# Trypanosoma cruzi Tc00.1047053511285.90, Proteasome regulatory non-ATPase subunit 8, putative

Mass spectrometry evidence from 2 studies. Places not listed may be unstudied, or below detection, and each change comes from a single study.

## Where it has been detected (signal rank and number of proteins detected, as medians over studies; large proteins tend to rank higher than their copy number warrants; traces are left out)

epimastigotes  rank 740 of 7500 (1 study)
amastigotes  rank 1000 of 4700 (1 study)
trypomastigotes  rank 1100 of 3400 (1 study)
cultured cells  rank 920 of 1900 (1 study)